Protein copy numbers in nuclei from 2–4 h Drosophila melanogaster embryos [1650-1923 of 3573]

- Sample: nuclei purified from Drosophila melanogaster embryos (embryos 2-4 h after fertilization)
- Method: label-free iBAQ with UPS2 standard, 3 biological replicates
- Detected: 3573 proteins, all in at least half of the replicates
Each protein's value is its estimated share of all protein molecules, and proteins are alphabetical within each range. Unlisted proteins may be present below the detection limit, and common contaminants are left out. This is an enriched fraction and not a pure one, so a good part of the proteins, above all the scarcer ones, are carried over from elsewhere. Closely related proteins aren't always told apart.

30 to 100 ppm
GEO10730p1 (APC15) [Q4V665]; non-specific serine/threonine protein kinase (bsd) [Q7KMI3]; BTB/POZ domain-containing protein 9 (BTBD9) [Q9W2S3]; CG10375, isoform A (CG10375) [Q9VCH9]; Thioredoxin-related transmembrane protein 2 homolog (CG11007) [Q7JW12]; CG11180, isoform A (CG11180) [A1ZBW6]; CG11504, isoform A (CG11504-RA) [Q7K4R2]; CG11710, isoform B (CG11710) [Q9VRA1]; RE70333p (cg1316) [Q9VZE4]; GEO10739p1 (CG13381) [Q4V604]; CG13422 protein (CG13422) [A0ZX45]; Obg-like ATPase 1 (CG1354) [Q8SWU7]; CG14220, isoform A (CG14220-RA) [Q9VWG2]; CG14464, isoform C (CG14464) [Q5LJQ3]; CG18081, isoform B (CG18081) [Q9VUU7]; CG1965, isoform A (CG1965) [Q9VI54]; CG3735, isoform A (CG3735) [Q9W1G1]; Gastrulation defective protein 1 homolog (CG5543) [Q9W1J3]; CG5877, isoform D (CG5877) [Q9VXW9]; Dehydrogenase/reductase SDR family protein 7-like (CG7601) [Q9Y140]; CG7824, isoform A (CG7824) [Q9VAF3]; CG9425, isoform B (CG9425) [Q9VUH9]; Elongation of very long chain fatty acids protein (CG9798) [Q95T98]; CG9839, isoform A (CG9839) [Q9VHL1]; Chromodomain-helicase-DNA-binding protein 1 (Chd1) [Q7KU24]; Ribosome quality control complex subunit NEMF homolog (Clbn) [Q9VBX1]; Carmine, isoform A (cm) [O76928]; Canoe, isoform H (cno) [A0A0B4KG43].
Protein cup (cup) [Q9VMA3]; BcDNA.LD26519 (dbr) [Q9V474]; Endoribonuclease Dcr-2 (Dcr-2) [A1ZAW0]; BcDNA.LD23876 (Dmel\CG11970) [Q9Y0Z1]; IP09724p (Dmel\CG15877) [Q9W019]; Uncharacterized protein (Dmel\CG42487) [E1JIZ7]; LD07728p (Dmel\CG6683) [Q9VSL0]; LD31448p (Dmel\CG8149) [Q9VHC8]; EG:100G10.7 protein (EG:100G10.7) [O76867]; Eukaryotic translation initiation factor 3 subunit J (eIF3j) [Q7K550]; Serine/threonine-protein phosphatase 4 regulatory subunit 3 (flfl) [Q9VFS5]; Glyceraldehyde-3-phosphate dehydrogenase 2 (Gapdh2) [P07487]; Membrane-associated protein Hem (Hem) [P55162]; Hinge2 (hng2) [Q9VHL0]; Hu li tai shao, isoform Q (hts) [A0A0B4K7A5]; Probable lysine-specific demethylase 4A (Kdm4A) [Q9V333]; La autoantigen-like 2 (La2) [Q7KJ96]; La-related protein Larp4B (Larp4B) [Q9I7T7]; SWI/SNF-related matrix-associated actin-dependent regulator of chromatin subfamily A-like protein 1 (Marcal1) [Q9VMX6]; Malate dehydrogenase, mitochondrial (Mdh2) [Q9VEB1]; Methionine--tRNA ligase, cytoplasmic (MetRS) [Q8MRS4]; Myeloid leukemia factor (Mlf) [Q9NKV0]; Histone acetyltransferase MOF (mof) [O02193]; Mitochondrial inner membrane protein Mpv17 (Mpv17) [Q9V492]; Large ribosomal subunit protein uL15m (mRpL15) [Q9VPF6]; Large ribosomal subunit protein mL51 (mRpL51) [Q9VLJ9]; Serine/threonine-protein kinase mTor (mTor) [Q9VK45]; Myb protein (Myb) [P04197].
Mitogen-activated protein kinase (nmo) [Q8T030]; nucleoside diphosphate phosphatase (NTPase) [O76268]; Phosphatidylinositol glycan anchor biosynthesis, class S ortholog (PIG-S) [Q9VC10]; Phenoloxidase 2 (PPO2) [Q9V521]; 26S proteasome regulatory subunit 8 (Rpt6) [O18413]; DnaJ homolog shv (shv) [Q9VPQ2]; Protein sly1 homolog (Slh) [Q24179]; CG17494, isoform A (Slmap) [Q9W5R5]; Serine/threonine-protein kinase Tao (Tao) [Q0KHQ5]; Transmembrane protein 208 (Tmem208) [A1ZA77]; Innexin inx4 (zpg) [Q9VRX6].

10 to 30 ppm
F-box/WD repeat-containing protein 7 (ago) [Q9VZF4]; BOS complex subunit TMEM147 (anon-35Fc) [Q9V3I6]; LD40944p (anon-WO0140519.201) [Q7K4G8]; Probable arginine--tRNA ligase, cytoplasmic (ArgRS) [Q9VXN4]; Armadillo segment polarity protein (arm) [P18824]; Actin-related protein 5 (Arp5) [Q9VEC3]; Anoctamin (Axs) [O97132]; LP07417p (BcDNA:LP07417) [Q9W5E7]; RE11532p (BcDNA:RE11532) [Q9VZ02]; LYR motif-containing protein 4 homolog (bcn92) [O46098]; Beta-1,4-galactosyltransferase 7 (beta4GalT7) [Q9VBZ9]; Protein aurora borealis (bora) [Q9VVR2]; Tyrosine-protein kinase Btk (Btk) [P08630]; Homeotic protein caudal (cad) [P09085]; Cenp-C, isoform B (Cenp-C) [A0A0B4LGX0]; CG10492, isoform A (CG10492) [Q9VJ08]; CG10600, isoform A (CG10600) [Q9VJ42]; CG12104, isoform C (CG12104) [X2JG46]; CG12848, isoform A (CG12848) [Q9W114]; CG13627, isoform A (CG13627) [Q9VC50]; CG13847, isoform C (CG13847) [A0A0B4KH58]; CG13850, isoform A (CG13850) [Q9VD14]; CG31211, isoform A (CG14732) [Q9VGG3].
Protein MMS22-like (CG14803) [O46089]; CG15107, isoform A (CG15107) [Q7JW01]; CG15160, isoform A (CG15160-RA) [Q9VJ77]; CG17490, isoform E (CG17490) [Q95RQ7]; CG17612, isoform A (CG17612) [Q9VQY7]; Probable U3 small nucleolar RNA-associated protein 11 (CG1789) [Q9W3C0]; CG2023, isoform A (CG2023) [Q9VNI9]; CG2246, isoform P (CG2246) [A0A0B4KHW7]; CG2926, isoform A (CG2926) [Q9VNE0]; CDK5RAP3 protein homolog (CG30291) [Q95SK3]; CG32425, isoform C (CG32425) [Q9VPE1]; Transmembrane protein 120 homolog (CG32795) [Q9U1M2]; CG33228, isoform B (CG33228-RA) [Q7KVF6]; CG3420, isoform A (CG3420) [Q8SYQ8]; FI01402p (CG3641) [Q9VFF2]; LD15062p (CG4068) [Q8T0A8]; CG4365, isoform B (CG4365) [Q9I7P8]; CG4619, isoform A (CG4619) [Q7KTG0]; Zinc finger CCHC domain-containing protein 8 homolog (CG4622) [Q2PE14]; Uncharacterized protein CG5098 (CG5098) [Q6AWG9]; Palmitoyltransferase (CG5196-RA) [Q9VG80]; Transmembrane protein 14 homolog (CG5532) [Q9W1K0]; LD15527p (CG5746) [Q95RR2].
CG6674, isoform B (CG6674) [M9PHY9]; CG31235, isoform A (CG7117) [Q8SZ46]; GM05640p (CG7239) [Q95S90]; Tonsoku-like protein (CG7457) [Q9VSA4]; CG7692, isoform C (CG7692) [X2JD11]; CG7945, isoform B (CG7945) [Q9VUQ1]; CG8079, isoform C (CG8079) [A0A0B4LFE2]; O-acyltransferase (CG8112) [Q8MYW9]; CG8441, isoform A (CG8441) [Q7K1V1]; Uncharacterized protein (CG9114) [C5I7G1]; CG9437-PA (CG9437) [C0MK29]; CG31638, isoform A (CG9545) [Q9VMC7]; CG9795, isoform D (CG9795-RD) [Q59E01]; Profilin (chic) [P25843]; Protein chiffon (chif) [Q9NK54]; Protein charlatan (chn) [Q7YU81]; Uncharacterized protein (chr3L_13830834_13831226.0) [M9NDQ6]; Centrosomal and chromosomal factor (corto) [P41046]; F-actin-capping protein subunit beta (cpb) [P48603]; CTCF (CTCF) [Q9VS55]; Circadian trip, isoform L (ctrip) [A0A0B4LGQ5]; Protein distal antenna (dan) [Q9VBW6]; Daxx-like protein (Daxx) [Q9VMD0].
Dynactin-subunit-p25 (DCTN5-p25) [Q9VJQ6]; Thioredoxin-1 (dhd) [P47938]; LD26442p (Dmel\CG14650) [Q9VN28]; G patch domain-containing protein 4 (Dmel\CG15561) [Q9V9Z8]; LD44914p (Dmel\CG1635) [Q95TK5]; EG:95B7.9 protein (Dmel\CG2701) [O76912]; RE31204p (Dmel\CG30094) [Q7JR99]; RH07106p (Dmel\CG3061) [Q9VFP0]; LD24355p (Dmel\CG3163) [Q9W1C8]; RH42690p (Dmel\CG3198) [Q9W3X8]; RE54691p (Dmel\CG3803) [Q9W1F5]; RE45108p (Dmel\CG4611) [Q9VRJ7]; Protein VAC14 homolog (Dmel\CG5608) [Q9VG59]; Replication termination factor 2 (Dmel\CG6443) [Q9VKR2]; DnaJ homolog subfamily B member 9 (Dmel\CG7133) [Q9VNW1]; Splicing factor YJU2 (Dmel\CG8435) [Q7JVH0]; LD16826p (Dmel\CG8569) [Q7K264]; Double parked, isoform A (dup) [Q7JVY2]; Enhancer of polycomb-like protein (E(Pc)) [A0A0B4KEK1]; Transmembrane emp24 domain-containing protein eca (eca) [Q9I7K5]; Echinoid, isoform C (ed) [M9PCI6]; EG:100G10.1 protein (EG:100G10.1) [O76861]; CG17829, isoform A (EG:115C2.6) [O77260].
Histone-lysine N-methyltransferase eggless (egg) [Q32KD2]; Eukaryotic translation initiation factor 5 (eIF5) [Q9VXK6]; RNA polymerase II elongation factor Ell (Ell) [Q9VW51]; CG6513-PA, isoform A (endos) [Q9VUB8]; Protein disulfide-isomerase (ERp60) [Q95T75]; Splicing factor ESS-2 homolog (Es2) [O44424]; Glucosidase II subunit alpha (GCS2alpha) [Q7KMM4]; Gem-associated protein 2 (Gem2) [Q9VVX0]; Geminin (geminin) [Q7JX41]; Bifunctional glutamate/proline--tRNA ligase (GluProRS) [P28668]; Serine/threonine-protein kinase haspin homolog (Haspin) [P83103]; Protein hunchback (hb) [P05084]; Histone-lysine N-methyltransferase Suv4-20 (Hmt4-20) [Q9W5E0]; Houki (Hou) [Q9VWS1]; Heat shock 70 kDa protein cognate 5 (Hsc70-5) [P29845]; DOMINA protein (jumu) [Q9XTP7]; Zygotic gap protein knirps (kni) [P10734]; Klaroid protein (koi) [A0A0B4KEE4]; Karst, isoform E (kst) [A8JNJ6]; Probable ATP-dependent RNA helicase kurz (kz) [O46072]; leucine--tRNA ligase (LeuRS) [Q8MRF8]; AF4/FMR2 family member lilli (lilli) [Q9VQI9]; Lin-52, isoform A (lin-52) [Q9W482].
Cytosol aminopeptidase (loopin-1) [Q7K2S9]; Liquid facets, isoform G (lqf) [M9PEM7]; SD11312p (Lsm11) [Q8MRZ3]; LD43341p (MCPH1) [Q7JUM5]; Mediator of RNA polymerase II transcription subunit 9 (MED9) [A1ZB42]; MEI-217 (mei-217) [Q9U5X8]; DNA repair endonuclease XPF (mei-9) [Q24087]; N(6)-adenosine-methyltransferase non-catalytic subunit METTL14 (Mettl14) [Q9VLP7]; N(6)-adenosine-methyltransferase MT-A70-like protein (Mettl3) [Q9VCE6]; Protein with SprT-like domain at the N terminus (mh) [Q9VXU6]; Mitochondrial Rho GTPase (Miro) [Q8IMX7]; Mitochondrial ribonuclease P catalytic subunit (mldr) [Q9W413]; MOB kinase activator-like 4 (Mob4) [Q7K0E3]; Large ribosomal subunit protein uL13m (mRpL13) [Q9VJ38]; Large ribosomal subunit protein bL19m (mRpL19) [Q9VHN6]; Mitochondrial ribosomal protein L40 (mRpL40) [Q9VGP7]; Large ribosomal subunit protein mL55 (mRpL55) [Q9VE04]; Small ribosomal subunit protein uS10m (mRpS10) [Q9VFB2]; Small ribosomal subunit protein bS16m (mRpS16) [Q9V6Y3]; Mitochondrial ribosomal protein S34 (mRpS34) [Q9VV39]; LD32040p (msb1l) [Q9VIT3]; Protein male-specific lethal-3 (msl-3) [P50536]; Mud protein (mud) [Q9NCW7].
ATR-interacting protein mus304 (mus304) [Q9VVN4]; Ncoa6, isoform D (Ncoa6) [M9NES4]; CG5703, isoform A (ND-24) [Q9VX36]; Acyl carrier protein, mitochondrial (ND-ACP) [Q94519]; Kinetochore protein NDC80 (Ndc80) [Q9VYB1]; Cysteine desulfurase, mitochondrial (Nfs1) [Q9VKD3]; Nurim homolog (nrm) [Q9VEG9]; Non-specific lethal 1, isoform F (nsl1) [Q0KI68]; Nuclear distribution protein nudE homolog (nudE) [Q9VT70]; Obelus (obe) [Q9VF56]; Over compensating males, isoform A (ocm) [Q9W198]; p53, isoform E (p53) [A0A0B4K7P1]; Par-1, isoform P (par-1) [E1JGN0]; Protein pelota (pelo) [P48612]; Phosphatidylinositol glycan anchor biosynthesis class T (PIG-T) [Q9W3G0]; Pih1D1, isoform D (Pih1D1) [Q9VK58]; POC1 centriolar protein homolog (Poc1) [Q9VU65]; DNA polymerase theta (PolQ) [O18475]; Serine/threonine-protein phosphatase 4 regulatory subunit 2 (PPP4R2r) [Q9W2U4]; Probable cGMP 3',5'-cyclic phosphodiesterase subunit delta (PrBP) [Q9VLJ0]; DNA primase small subunit (Prim1) [Q24317]; Proteasome subunit alpha type-6 (Prosalpha1) [Q9XZJ4]; Proteasome subunit alpha type-2 (Prosalpha2) [P40301].
PAX-interacting protein 1 (Ptip) [Q9VUB7]; Epidermal growth factor receptor pathway substrate clone 15, isoform C (Q8MMD3); DNA repair protein Rad60 (Rad60) [Q9VCP1]; Ras-related protein Ral-a (Rala) [P48555]; RE67551p (Rapgap1) [Q4V5E1]; Raptor, isoform B (raptor) [Q9W437]; AP-3 complex subunit beta (rb) [Q7YU20]; Retinoblastoma-binding protein 5 homolog (Rbbp5) [Q9VPH8]; LD03170p (RhoGEF4) [Q9VS45]; Ribonuclease H1 (rnh1) [O44114]; RING-box protein 2 (Roc2) [Q7JWH5]; 26S proteasome non-ATPase regulatory subunit 4 (Rpn10) [P55035]; Probable 26S proteasome non-ATPase regulatory subunit 3 (Rpn3) [P25161]; Small ribosomal subunit protein uS8B (RpS15Ab) [Q7KR04]; Signal peptidase complex subunit 3 (Spase22-23) [Q9VCA9]; Sponge, isoform D (spg) [B7Z0R2]; Neurabin-1 (Spn) [H5V864]; SAGA complex subunit Spt3 (Spt3) [Q9VGE2]; Protein shuttle craft (stc) [P40798]; Protein suppressor of underreplication (SuUR) [Q9VTE2]; TATA box-binding protein-associated factor RNA polymerase I subunit B (TAF1B) [Q9VH20]; LD41005p (TAF1C-like) [Q9W2G5]; TAR DNA-binding protein 43 (TBPH) [Q8SXP8].
Translationally-controlled tumor protein homolog (Tctp) [Q9VGS2]; General transcription factor IIE subunit 1 (TfIIEalpha) [O96880]; Tim17b, isoform A (Tim17b) [Q7PLT4]; TIMEOUT (timeout) [Q9NG27]; Transportin-1 (Tnpo) [Q9VRV8]; GEO13367p1 (Tom6) [Q6IGW6]; Exonuclease 1 (tos) [Q24558]; Toutatis, isoform E (tou) [A8DYA3]; RH52721p (Tpr2) [Q8IP18]; Histone-lysine N-methyltransferase trr (trr) [Q8IRW8]; Tyrosine--tRNA ligase, mitochondrial (TyrRS-m) [Q9W107]; E3 UFM1-protein ligase 1 homolog (Ufl1) [Q9VI55]; RING finger protein unkempt (unk) [Q86B79]; UpSET, isoform A (upSET) [Q9VUB5]; BcDNA.LD22910 (Usp1) [Q8I077]; Utx, isoform D (Utx) [M9MRG4]; CG33523-PC, isoform C (Vap-33B) [Q8I0D5]; Translation factor waclaw, mitochondrial (waw) [Q9VRH6]; Serendipity locus protein H-1 (wdn) [P15619]; carnitine O-palmitoyltransferase (whd) [Q7JQH9]; Protein wntless (wls) [Q95ST2]; YTH domain-containing family protein (Ythdf) [Q9VBZ5]; Zinc finger protein ZIPIC (ZIPIC) [Q9VAB8].